**TMEM115, Transmembrane protein 115 in Homo sapiens**

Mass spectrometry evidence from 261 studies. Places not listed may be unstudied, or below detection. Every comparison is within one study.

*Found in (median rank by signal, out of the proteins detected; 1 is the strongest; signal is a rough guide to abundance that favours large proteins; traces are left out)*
• T-REx-293 cells  no. 2000 of 8900 (1 study)
• MelJuSo cells  no. 2100 of 6700 (1 study)
• LS174T cells  no. 2100 of 6000 (1 study)
• intestinal organoid monolayers (Homo sapiens with microbial community)  no. 2400 of 6300 (1 study)
• glioblastoma  no. 2900 of 8300 (2 studies, 1500 to 4300)
• monocyte-derived macrophages  no. 2500 of 5800 (4 studies, 1300 to 2900)
• 22Rv1 cells  no. 2700 of 6300 (2 studies, 2100 to 3200)
• Flp-In 293 cells  no. 2900 of 7700 (1 study)
• articular chondrocytes  no. 2900 of 7200 (1 study)
• SUM159PT cells  no. 3000 of 7200 (1 study)
• PSN1 cells  no. 3300 of 8900 (1 study)
• Hs 578T cells  no. 2700 of 5800 (1 study)
• cultured breast cell line  no. 2900 of 6900 (1 study)
• HEK293T cells  no. 3000 of 6700 (14 studies, middle half 2500 to 4000)
• HepG2 cells  no. 3200 of 7700 (11 studies, middle half 2400 to 3800)
• iPSC-derived astrocytes  no. 3000 of 6900 (2 studies, 2100 to 3900)
• glioblastoma primary cells  no. 2100 of 3200 (1 study)
• A375R cells  no. 2800 of 5600 (1 study)
• skin fibroblasts  no. 2900 of 5700 (3 studies, 1500 to 3100)
• jejunal enterocytes  no. 3000 of 6200 (1 study)
• pancreatic islets  no. 3200 of 6900 (1 study)
• blood platelets  no. 2500 of 4100 (1 study)
• SU.86.86 cells  no. 3500 of 7900 (1 study)
• dermal fibroblasts  no. 3000 of 5700 (4 studies, 1300 to 3900)
• A375 cells  no. 3600 of 8000 (5 studies, 2200 to 5000)
• induced neurons  no. 3300 of 6900 (2 studies, 2100 to 4500)
• colorectal tumor  no. 4000 of 10000 (1 study)
• bile duct  no. 2800 of 4600 (1 study)
• hTERT RPE-1 cells  no. 3600 of 7800 (2 studies, 2900 to 4400)
• coronary artery smooth muscle cells  no. 2600 of 4000 (1 study)
• germinal vesicle oocytes  no. 3200 of 6000 (1 study)
• fibroblasts (Homo sapiens with Human betaherpesvirus 5)  no. 3500 of 6900 (1 study)
• HT-1080 cells  no. 3900 of 8500 (2 studies, 3100 to 4600)
• kidney  no. 2800 of 4500 (1 study)
• brain microvascular endothelial cells  no. 3300 of 5900 (2 studies, 2400 to 4100)
• LX-2 cells  no. 3700 of 7300 (2 studies, 3500 to 3800)
• placenta barrier model  no. 3700 of 7000 (1 study)
• HEK293 cells  no. 3800 of 7200 (18 studies, middle half 3100 to 4400)
• N/TERT-1 keratinocytes  no. 3700 of 6900 (1 study)
• HAP1 cells  no. 3900 of 7600 (5 studies, 3700 to 5800)
• LNCaP cells  no. 3100 of 5000 (4 studies, 1400 to 4200)
• 1BR3-hTERT cells  no. 3800 of 7400 (1 study)
• granulosa cells  no. 3400 of 5700 (1 study)
• fibroblasts  no. 3800 of 7000 (4 studies, 2700 to 4800)
• DKFZ-BT66 cells  no. 3400 of 5700 (1 study)
• bladder cancer cell lines  no. 3200 of 4900 (1 study)
• SK-MEL-2 cells  no. 3700 of 6600 (1 study)
• A549 cells  no. 3900 of 7400 (10 studies, middle half 3700 to 4500)
• LM2 cells  no. 4000 of 7400 (1 study)
• transplanted colon organoids  no. 3800 of 6700 (1 study)
• BE(2)-C cells  no. 4000 of 7400 (1 study)
• A549 cells (Homo sapiens with Simian adenovirus Y25 with Severe acute respiratory syndrome coronavirus 2)  no. 3800 of 6400 (1 study)
• MIA PaCa-2 cells  no. 3800 of 6500 (4 studies, 3300 to 4300)
• microglia  no. 4000 of 7200 (1 study)
• bone marrow mesenchymal stromal cells  no. 3600 of 5800 (1 study)
• exocrine pancreas  no. 3900 of 6700 (1 study)
• fibroblasts (Homo sapiens with human cytomegalovirus)  no. 3900 of 6600 (1 study)
• NCI-H2030 cells  no. 3400 of 5000 (1 study)
• HUVEC  no. 4300 of 7900 (2 studies, 3900 to 4600)
• THP-1 cells  no. 3800 of 6200 (1 study)
• MM.1S cells  no. 4000 of 6900 (2 studies, 3600 to 4500)
• renal proximal tubular epithelial cells (Homo sapiens with BK polyomavirus)  no. 3900 of 6400 (1 study)
• jejunal mucosa  no. 3900 of 6400 (1 study)
• differentiated neural progenitor cells  no. 3700 of 5900 (1 study)
• NB1 cells  no. 4400 of 8300 (2 studies, 4000 to 4900)
• SW1463 cells  no. 4500 of 8600 (1 study)
• Huh7 cells  no. 4400 of 8200 (5 studies, 2000 to 5900)
• KYSE-270 cells  no. 4500 of 8300 (1 study)
• pancreatic neuroendocrine neoplasm  no. 4100 of 7000 (1 study)
• colorectal cancer organoids  no. 3900 of 6200 (1 study)
• neural progenitor cells  no. 4000 of 6700 (2 studies, 3600 to 4500)
• jejunal enteroids  no. 4000 of 6700 (1 study)
• PANC-1 cells  no. 4400 of 7800 (3 studies, 4200 to 5400)
• Calu-3 cells (Homo sapiens with Severe acute respiratory syndrome coronavirus 2)  no. 4300 of 7500 (2 studies, 3800 to 4800)
• K029A cells  no. 4000 of 6600 (1 study)
• 1321N1 cells  no. 5200 of 11000 (1 study)
• iPSC-derived neurons  no. 4300 of 7500 (2 studies, 3500 to 5100)
• induced pluripotent stem cells  no. 4400 of 7800 (5 studies, 3800 to 6600)
• iPSC-derived macrophages  no. 4800 of 9100 (1 study)
• K562 cells  no. 4300 of 7500 (4 studies, 640 to 4700)
• double-positive cells  no. 3800 of 5800 (1 study)
• hepatic stellate cells  no. 4000 of 6400 (1 study)
• colon goblet cells  no. 4100 of 6800 (1 study)
• blastocyst  no. 3800 of 5800 (1 study)
• OVCAR-8 cells  no. 4100 of 6600 (1 study)
• umbilical vein endothelial cells  no. 4100 of 6500 (1 study)
• lung  no. 5000 of 9800 (2 studies, 4300 to 5700)
• proximal tubular epithelial cells  no. 4100 of 6400 (1 study)
• renal proximal tubular epithelial cells  no. 4100 of 6400 (1 study)
• pancreas  no. 4100 of 6200 (1 study)
• neurons  no. 3900 of 5800 (1 study)
• skin organoid epidermis  no. 4300 of 7100 (1 study)
• BLM cells  no. 4500 of 7700 (1 study)
• foreskin fibroblasts  no. 4900 of 9000 (1 study)
• Jurkat cells  no. 4800 of 8800 (2 studies, 3500 to 6200)
• ovarian clear cell carcinoma cells  no. 4100 of 6100 (1 study)
• tumor  no. 4100 of 6200 (1 study)
• MDA-MB-231 cells  no. 4400 of 7000 (9 studies, middle half 3500 to 4900)
• A549-ACE2 cells (Homo sapiens with Severe acute respiratory syndrome coronavirus 2)  no. 4200 of 6300 (1 study)
• iPSC-derived astrocytes (Homo sapiens with JC polyomavirus)  no. 4600 of 7600 (1 study)
• HaCaT cells (Homo sapiens with Human alphaherpesvirus 1)  no. 4000 of 5800 (1 study)
• RKO cells  no. 4400 of 7000 (1 study)
• A549-ACE2 cells  no. 4200 of 6300 (1 study)
• NCI-H1975 cells  no. 4700 of 7900 (1 study)
• KBM-7 cells  no. 4600 of 7500 (1 study)
• U2OS cells  no. 4900 of 8300 (2 studies, 4100 to 5700)
• PEO1 cells  no. 4300 of 6300 (1 study)
• MRC-5 cells (Homo sapiens with Simian adenovirus Y25 with Severe acute respiratory syndrome coronavirus 2)  no. 4100 of 5900 (1 study)
• OPM-2 cells  no. 4800 of 8100 (1 study)
• MCF7 cells  no. 4800 of 7800 (3 studies, 4400 to 5400)
• TT cells  no. 4800 of 8100 (1 study)
• LPS141 cells  no. 4400 of 6600 (1 study)
• Huh7 cells (Homo sapiens with SARS coronavirus)  no. 4300 of 6500 (1 study)
• liver sinusoidal endothelial cells  no. 4500 of 6800 (1 study)
• SK-MEL-28 cells  no. 5700 of 11000 (1 study)
• fibroblasts (Homo sapiens with Murine respirovirus)  no. 4700 of 7300 (1 study)
• HFFF-TERT fibroblasts (Homo sapiens with Human betaherpesvirus 5)  no. 4800 of 7800 (1 study)
• SW1990 cells  no. 4600 of 7000 (1 study)
• embryonic stem cells  no. 4900 of 8100 (2 studies, 4000 to 5900)
• SH-SY5Y cells  no. 5000 of 8400 (7 studies, 3200 to 6500)
• Huh7 cells (Homo sapiens with MERS coronavirus)  no. 4600 of 6900 (1 study)
• cholangiocytes  no. 4800 of 7500 (1 study)
• HaCaT cells  no. 4800 of 7700 (2 studies, 3900 to 5800)
• ARPE-19 cells  no. 5100 of 8300 (1 study)
• MCF10A cells  no. 4800 of 7400 (3 studies, 4200 to 6000)
• colon organoids  no. 4800 of 7400 (1 study)
• SW480 cells  no. 5200 of 8500 (2 studies, 5000 to 5300)
• BT-549 cells  no. 4800 of 7000 (1 study)
• iPSC-derived neural cells  no. 5200 of 8300 (1 study)
• U-87 MG cells  no. 4900 of 7400 (1 study)
• ovarian tumor  no. 5500 of 8900 (1 study)
• SK-MEL-147 cells  no. 5200 of 8000 (1 study)
• GSC456 glioblastoma stem cells  no. 4800 of 7000 (1 study)
• mesenchymal stem cells  no. 5100 of 7500 (1 study)
• NCI-H1568 cells  no. 4900 of 7200 (1 study)
• BT-20 cells  no. 5300 of 8100 (1 study)
• cultured cancer cells  no. 5400 of 8300 (1 study)
• SNU-C5 cells  no. 5300 of 8000 (1 study)
• HFFF-TERT fibroblasts (Homo sapiens with human cytomegalovirus)  no. 5100 of 7300 (1 study)
• gastric cancer cell lines  no. 5200 of 7500 (1 study)
• kidney tubular epithelial cells  no. 5700 of 9200 (1 study)
• SW620 cells  no. 5300 of 7900 (1 study)
• D283 Med cells  no. 5900 of 9600 (1 study)
• SNU-C5 cells (Homo sapiens with Escherichia coli)  no. 5700 of 9100 (1 study)
• HCT116 cells  no. 5500 of 8300 (5 studies, 3800 to 6200)
• HT-29 cells  no. 5700 of 8600 (2 studies, 5000 to 6300)
• DLD-1 cells  no. 5900 of 9300 (2 studies, 5700 to 6100)
• lymphoma cell lines  no. 5900 of 9100 (1 study)
• COR-L24 cells  no. 5700 of 8500 (1 study)
• NCI-H929 cells  no. 5700 of 8500 (1 study)
• LS180 cells  no. 6800 of 11000 (1 study)
• embryoid bodies  no. 6400 of 9500 (1 study)
• MDA-MB-468 cells  no. 6900 of 11000 (1 study)

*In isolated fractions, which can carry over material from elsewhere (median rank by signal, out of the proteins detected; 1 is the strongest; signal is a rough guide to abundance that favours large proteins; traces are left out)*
• IMR-5 cells, plasma membrane  no. 780 of 4500 (1 study)
• HEK293T cells, REEP5-positive ER membrane vesicles  no. 760 of 3700 (1 study)
• ARPE-19 cells, early endosomes  no. 750 of 2600 (1 study)
• neuroblastoma xenograft, plasma membrane  no. 990 of 4300 (1 study)

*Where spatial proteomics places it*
• golgi apparatus  Flp-In 293 cells, HEK293 cells, CFBE41o- cells
• Golgi apparatus, including endosome and lysosome  HCC827 cells, MCF7 cells, NCI-H322 cells, U251 cells
• Golgi apparatus  iNeurons, CFBE41o- cells

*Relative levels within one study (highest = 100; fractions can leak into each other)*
• thyroid cancer cells 100, central nervous system cancer cell lines 96, pleura cancer cell lines 76, soft tissue cancer cell lines 69, down to haematopoietic and lymphoid cancer cell lines 17
• BT-549 cells 100, HCC1937 cells 77, MCF7 cells 75, HCC1187 cells 74, down to HCC1569 cells 50
• HCC1419 cells 100, CAL-51 cells 78, SUM149PT cells 70, MDA-MB-157 cells 68, down to HCC38 cells 52
• foreskin fibroblasts 100, embryonic stem cells 57, embryoid bodies 47
• RPMI-7951 cells 100, G-361 cells 92, SK-MEL-3 cells 84, A375 cells 60, down to SH-4 cells 40
• SU.86.86 cells 100, KYSE-270 cells 59, TT cells 36, COR-L24 cells 32
• fractions of HEK293T cells: REEP5-positive ER membrane vesicles 100, microsomes 28, whole 11
• fractions of HEK293T cells: SEC61b-positive ER membrane vesicles 100, microsomes 33, whole 16

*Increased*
• 22Rv1 prostate cancer cells vs benign RWPE-1 cells, both in MEM, in human 22Rv1 prostate cancer cells vs human RWPE-1 benign prostate epithelial cells: 2x (n=3)
• orthochromatic stage vs polychromatophilic stage, in FACS-sorted erythroid cells from in vitro differentiation of human CD34+ hematopoietic stem and progenitor cells: 1.8x (n=4)
• indisulam (24 h) vs DMSO, in human HCT116 cells: 1.7x (n=6)
• HBO1 overexpression vs empty vector, in human HEK293T cells: quantified only in HBO1 overexpression (n=3)
• MG132 vs DMSO in cysteine-free medium, in human HEK293T cells: 1.6x (n=4)
• HCMV infection (72 h) vs mock, in wild-type cells, in human HFF-1 foreskin fibroblasts: 1.7x (n=4)
• narciclasine (24 h) vs DMSO, in human HMC3 microglial cells: 2x (n=3)
• Torin2 (24 h) vs DMSO, in human HMC3 microglial cells: 3.2x (n=3)
• Inflachromene (5 days) vs untreated, in proliferative early-passage human IMR90 lung fibroblasts: 2.1x (n=3)
• Ngn2-induced neurons (18 days) vs hiPSCs, in human hiPSC-derived Ngn2-induced neurons vs human hiPSCs: 3.3x (n=2)
• ATG12 knockout vs wild type, in human H9 embryonic stem cell-derived induced neurons at day 20 of differentiation: 1.8x (n=4)
• day 17 of differentiation vs day 0, in human induced pluripotent stem cells differentiated into keratinocytes in culture: 2.7x (n=5)
• day 5 vs day 0 of doxycycline-induced NGN3 differentiation, in human NGN3-inducible iPSC-derived neurons (NGN3m line) differentiated in culture: 1.6x (n=3)
• day 5 vs day 3 of doxycycline-induced NGN3 differentiation, in human NGN3-inducible iPSC-derived neurons (NGN3m line) differentiated in culture: 1.8x (n=3)
• day 7 of differentiation vs day 0 iPSCs, in human Ff-I01 iPSCs differentiated into hepatocyte-like cells in 2D culture: 2.5x (n=3)
• day 9 of differentiation vs day 0 iPSCs, in human Ff-I01 iPSCs differentiated into hepatocyte-like cells in 2D culture: 2.3x (n=3)
• day 11 of differentiation vs day 0 iPSCs, in human Ff-I01 iPSCs differentiated into hepatocyte-like cells in 2D culture: 2.2x (n=3)
• day 13 of differentiation vs day 0 iPSCs, in human Ff-I01 iPSCs differentiated into hepatocyte-like cells in 2D culture: 3.4x (n=3); this study has 2 more such comparisons
• ATP6V1E1 knockdown vs non-targeting control, in lysosomes isolated by Lyso-IP from human K562 CRISPRi cells (total lysosomal extract): 2.8x (n=3)
• differentiation day 4 (96 h) vs proliferating myoblasts (day -1), in immortalized human KM155C25 skeletal muscle satellite cells: 1.3x (n=3)
• 10 nM R1881 vs ethanol vehicle, in human LNCaP cells grown in charcoal-stripped serum medium: 1.8x (n=3)
• compound T (48 h) vs DMSO, in human LNCaP cells: 1.8x (n=3)
• palbociclib (7 days) vs DMSO, in serum-containing medium, in human MDA-MB-231 breast cancer cells: 1.3x (n=2)
• EZH2 inhibitor vs DMSO, in human OCI-Ly18 diffuse large B cell lymphoma cells: 1.8x (n=4)
• DOT1L inhibitor plus EZH2 inhibitor vs DMSO, in human OCI-Ly18 diffuse large B cell lymphoma cells: 2x (n=4)
• DOT1L inhibitor plus EZH2 inhibitor vs DMSO, in human OCI-Ly8 diffuse large B cell lymphoma cells: 1.6x (n=4)
• PC3 prostate cancer cells vs benign RWPE-1 cells, both in MEM, in human PC3 prostate cancer cells vs human RWPE-1 benign prostate epithelial cells: 2.8x (n=3)
• PMA-differentiated M0 macrophages vs undifferentiated THP-1 monocytes, in PMA-differentiated human THP-1 macrophages vs human THP-1 cells: 3x (n=3)
• TBXT-inhibiting DARPin D4 vs control DARPin E3_5, both with non-targeting sgRNA, in human UM-Chor1 chordoma cells expressing Cas9: 1.8x (n=3)
• TBXT-inhibiting DARPin D4 vs control DARPin E3_5, both with IGFBP3 knockout, in human UM-Chor1 chordoma cells expressing Cas9: 1.8x (n=3)
• 1 nM R1881 for 28 h vs DMSO, in human VCaP prostate cancer cells after 2 days in hormone-deprived medium: 1.7x (n=3)
• reconditioning with whole blood vs decellularized, in tissue-engineered human veins: 4.8x (n=15)

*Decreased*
• cortical organoids (IDMA medium) vs undifferentiated iPSCs, in 10-week cortical organoids differentiated from human induced pluripotent stem cells vs human induced pluripotent stem cells (UCLiOO017-A-1 line): quantified only in iPSC (n=3)
• menadione vs untreated, in human DU145 prostate cancer cells: 2.7x (n=4)
• day 6 vs day 0 of neuronal differentiation, in H9 human embryonic stem cells differentiating into induced neurons by NGN2 induction: 1.4x (n=2)
• day 8 vs day 0 of neuronal differentiation, in H9 human embryonic stem cells differentiating into induced neurons by NGN2 induction: 1.5x (n=2)
• day 10 vs day 0 of neuronal differentiation, in H9 human embryonic stem cells differentiating into induced neurons by NGN2 induction: 1.4x (n=2)
• day 12 vs day 0 of neuronal differentiation, in H9 human embryonic stem cells differentiating into induced neurons by NGN2 induction: 1.5x (n=2)
• day 10 of neuronal differentiation vs undifferentiated iPSCs, in human KOLF2.1J iPSCs differentiated into neurons in culture: 1.8x (n=5)
• signet ring carcinoma cells vs non-cancerous epithelial cells, in laser-microdissected cells from formalin-fixed prostate tissue of a patient with signet ring cell carcinoma: 2.4x (n=3)
• differentiated vs undifferentiated, wild type, in human SH-SY5Y neuroblastoma cells: 2.1x (n=3)
• MPP8 knockout vs non-targeting control, in human SK-N-BE2 neuroblastoma cells expressing Cas9: quantified only in NTC control (n=3)
• MVA infection with cytosine arabinoside (12 h) vs mock-infected (12 h), in PMA-differentiated human THP-1 macrophages: 1.3x (n=2)

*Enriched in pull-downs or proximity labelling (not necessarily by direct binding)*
• CD47 pull-down vs control vector, in anti-HA pull-downs from human glioblastoma cells: quantified only in CD47 full length (n=3)
• wild-type envelope pull-down vs control pull-down, in anti-FLAG pull-downs from human HaCaT keratinocytes expressing FLAG-tagged dengue virus envelope protein: quantified only in HaCaT WT E (n=3)
• E273T envelope pull-down vs control pull-down, in anti-FLAG pull-downs from human HaCaT keratinocytes expressing FLAG-tagged dengue virus envelope protein: quantified only in HaCaT E273T (n=3)
• Kir2.1 wild-type BioID vs transmembrane control BioID, in BirA*-FLAG bait BioID streptavidin pull-downs from human Flp-In T-REx 293 cells: 3.1x (n=3)
• Kir2.1 Δ314-315 mutant BioID vs transmembrane control BioID, in BirA*-FLAG bait BioID streptavidin pull-downs from human Flp-In T-REx 293 cells: 4.4x (n=3)
• TMEM192-3xHA vs TMEM192-2xFLAG IP, in parental cells, in lysosome immunoprecipitations from human 293T cells expressing tagged TMEM192: quantified only in PAR HA LysoIP (n=4)
• TMEM192-3xHA vs TMEM192-2xFLAG IP, in TECPR2 mutant cells, in lysosome immunoprecipitations from human 293T cells expressing tagged TMEM192: 4.1x (n=4)
• YnPal probe vs palmitic acid control, in NeutrAvidin pull-downs of clicked lipid-probe-labelled proteins from human HEK293T cells: quantified only in YnPal wild type (n=2)
• ARL6IP1-FAM134B heterodimer (V1-ARL6IP1/V2-FAM134B) pull-down vs Venus control, in GFP-Trap pull-downs from human HEK293T cells transiently expressing split-Venus constructs: quantified only in Heterodimer (n=3)
• FAM134B BiCAP pull-down vs control vector pull-down, in anti-GFP BiCAP pull-downs from human HEK293T cells co-expressing V1 and V2 constructs: quantified only in FAM134B (n=3)
• FAM134B BiCAP pull-down vs control vector pull-down, both with Torin 1, in anti-GFP BiCAP pull-downs from human HEK293T cells co-expressing V1 and V2 constructs: quantified only in FAM134B Torin (n=3)
• with hydroxylamine vs without hydroxylamine, in acyl-biotin exchange pull-downs from human HEK293T cells: quantified only in with hydroxylamine (n=2)
• alk-16 labelling vs DMSO, both hydroxylamine eluted, in click chemistry streptavidin pull-downs (hydroxylamine eluted) from human HEK293T cells: quantified only in alk-16 (n=3)
• mEGFP-SEC22B pull-down vs mEGFP alone pull-down, in GFP-Trap pull-downs from lentivirally transduced human HUVECs: 7.5x (n=3)
• GFP-FAM134B pull-down vs GFP alone, in anti-GFP pull-downs from human U2OS cells: quantified only in FAM134B DMSO (n=3)

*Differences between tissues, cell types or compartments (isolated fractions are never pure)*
• late vs early endosomes, infected without amphotericin B, in Homo sapiens A549 cells: 6.9x lower (n=3)
• membrane/organelle fraction vs cytosol, resting cells, in Homo sapiens CD4+ T cells: 2x higher (n=3)
• foreskin fibroblasts vs H9 embryonic stem cells, in Homo sapiens: 1.7x higher (n=3)
• microsomes vs cell lysate, in human HEK293T cells expressing cleavable epitope-tagged REEP5: 2.4x higher (n=3)
• ductal organoids vs exocrine tissue, in Homo sapiens: quantified only in Ductal organoids (n=2)

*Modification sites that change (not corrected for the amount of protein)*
• K289 ubiquitination (GlyGly-Lys) (Q12893): SARS-CoV-2 infection (24 h) vs mock, in human A549-ACE2 cells: 6.1x higher (n=4)
• K289 ubiquitination (diGly remnant on lysine) (Q12893): CCNF knockout vs wild type, in human SH-SY5Y cells: 2.3x higher (n=4)
• S306 phosphorylation (Q12893): USP7 inhibitor (4 h) vs untreated, in human retinal pigment epithelial cells: 1.3x higher (n=2)
• S306 phosphorylation (Q12893): okadaic acid vs untreated, in human retinal pigment epithelial cells: 1.3x higher (n=3)
• S320 phosphorylation (Q12893): 30 min anti-IgM stimulation vs unstimulated, both with DMSO solvent, in human BL-2 Burkitt lymphoma cells: 3.1x higher (n=2)
• S320 phosphorylation (Q12893): MRTX1257 (24 h) vs DMSO, in human MIA PaCa-2 pancreatic cancer cells: 1.8x lower (n=4)
• S320 phosphorylation (Q12893): vvDD-IL2 vaccinia virus infection vs mock, in human PANC-1 pancreatic carcinoma cells: 1.6x higher (n=4)
• S320 phosphorylation (Q12893): SCF (8 min) vs untreated, in human skin-derived mast cells cultured from skin: quantified only in SCF 8 min (n=3)
• S320 phosphorylation (Q12893): SCF (30 min) vs untreated, in human skin-derived mast cells cultured from skin: quantified only in SCF 30 min (n=3)
• S320 phosphorylation (Q12893): SCF (8 min) vs untreated, in human skin-derived mast cells cultured from foreskin tissue: quantified only in SCF 8 min (n=3)
• S320 phosphorylation (Q12893): SCF (30 min) vs untreated, in human skin-derived mast cells cultured from foreskin tissue: quantified only in SCF 30 min (n=3)
• S320 phosphorylation (Q12893): 10 µM ALGERNON (72 h) vs untreated, in human U251 glioblastoma cells: 1.7x higher (n=4)
• T329 phosphorylation (Q12893): CT45 siRNA vs control siRNA, untreated, in human 59M ovarian cancer cells: 2.3x lower (n=4)
• T329 phosphorylation (Q12893): CT45 siRNA vs control siRNA, carboplatin, in human 59M ovarian cancer cells: 2.7x lower (n=4)
• T329 phosphorylation (Q12893): cisplatin for 24 h vs untreated, V5-CT45 cells, in human OVCAR5 ovarian cancer cells: 23x lower (n=4)
• T329 phosphorylation (Q12893): 2 µM rosiglitazone vs solvent control, in differentiated human SGBS adipocytes at day 12: 70x higher (n=4)
• T329 phosphorylation (Q12893): differentiated adipocytes (solvent) vs preadipocytes, in differentiated human SGBS adipocytes at day 12 vs human SGBS preadipocytes: 9.5x lower (n=4)
• T350 phosphorylation (Q12893): vvDD-IL2 vaccinia virus infection vs mock, in human PANC-1 pancreatic carcinoma cells: 1.4x higher (n=4)